Title: Ddx3y – RNA helicase, Rattus norvegicus

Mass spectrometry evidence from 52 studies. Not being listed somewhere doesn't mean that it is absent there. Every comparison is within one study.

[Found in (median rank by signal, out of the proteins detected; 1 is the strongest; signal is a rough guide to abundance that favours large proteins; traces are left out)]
- INS-1 cells; #160 of 5000 (1 study)
- RCS cells; #140 of 3400 (1 study)
- cortical neurons; #200 of 4700 (1 study)
- atrial cardiomyocytes; #210 of 4400 (1 study)
- INS-1E cells; #390 of 10000 (1 study)
- cardiac fibroblasts; #210 of 2800 (1 study)
- oligodendrocyte precursor cells; #270 of 3400 (1 study)
- astrocytes; #290 of 3700 (1 study)
- cultured neuronal cells; #480 of 6300 (1 study)
- ovary; #310 of 2400 (1 study)
- left atrium; #530 of 5600 (1 study)
- prostate; #460 of 3900 (1 study)
- right atrium; #600 of 5700 (1 study)
- submandibular gland; #580 of 4700 (1 study)
- frontal cortex; #660 of 5800 (2 studies, 640 to 680)
- right ventricle; #640 of 5300 (1 study)
- left ventricle; #680 of 5400 (1 study)
- PC12 cells; #580 of 3600 (1 study)
- glomerulus; #790 of 6200 (1 study)
- bone marrow mesenchymal stromal cells; #890 of 7300 (1 study)
- spinal cord; #860 of 6700 (2 studies, 290 to 1400)
- ependymal cells; #370 of 1100 (1 study)
- medial amygdala; #820 of 4500 (1 study)
- liver; #780 of 3700 (5 studies, 240 to 1800)
- hippocampus; #970 of 4800 (5 studies, 590 to 4000)
- kidney tubules; #1100 of 5900 (1 study)
- spinal dorsal horn; #610 of 1700 (1 study)
- neocortex; #930 of 3300 (1 study)
- primary hepatocytes; #780 of 2200 (1 study)
- medial prefrontal cortex; #1200 of 4500 (1 study)
- blood; #720 of 1400 (1 study)
- testis; #1500 of 5600 (1 study)
- nucleus accumbens; #1600 of 5900 (2 studies, 560 to 2700)
- R28 cells; #1400 of 4200 (1 study)
- heart; #1500 of 4200 (5 studies, 550 to 3400)
- trigeminal ganglion; #2200 of 4800 (1 study)
- cerebral cortex; #2400 of 3900 (1 study)
- NR8383 cells; #3700 of 6000 (1 study)
- kidney; #4700 of 7600 (2 studies, 4400 to 5100)

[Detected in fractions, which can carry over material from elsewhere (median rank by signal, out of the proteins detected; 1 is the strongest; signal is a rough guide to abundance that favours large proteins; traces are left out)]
- INS-1E cells, nucleus; #50 of 9300 (1 study)
- INS-1E cells, cytoplasm; #500 of 6800 (1 study)
- INS-1E cells, membranes; #740 of 9300 (1 study)
- liver, microsomes; #650 of 5400 (1 study)
- frontal cortex, synaptosomes; #740 of 6700 (1 study)
- brain, synaptic vesicles; #620 of 3200 (1 study)
- hippocampus, synaptoneurosomes; #920 of 3800 (1 study)
- cultured neuronal cells, culture medium; #850 of 2900 (1 study)

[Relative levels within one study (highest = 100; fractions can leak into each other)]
- testis 100
- fractions of INS-1E cells: nucleus 100, cytoplasm 10, whole 10, membranes 5

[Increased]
- 15 days vs day of myocardial infarction, untreated [heart tissue of rats]: 1.7-fold (n=3)

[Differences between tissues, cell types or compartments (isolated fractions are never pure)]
- cardiac fibroblasts vs cardiomyocytes [Rattus norvegicus]: 1.6-fold higher (n=3)
- defect callus with scaffold vs contralateral bone, diabetic rats, 21 days [femoral bone tissue of rats]: 1.4-fold lower (n=4)
- membrane fraction vs total lysate [Rattus norvegicus INS-1E cells]: 2.4-fold lower (n=3)
- nucleus vs total lysate [Rattus norvegicus INS-1E cells]: 9.2-fold higher (n=3)
- testis vs kidney [Rattus norvegicus]: quantified only in testis (n=4)

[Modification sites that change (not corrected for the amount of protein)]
- S71 phosphorylation (A0A0G2K719): hyperosmotic stress vs untreated [differentiated rat L6 myotubes]: 1.8-fold higher (n=3)
- S74 phosphorylation (A0A0G2K719): thapsigargin vs untreated [differentiated rat L6 myotubes]: 1.8-fold higher (n=4)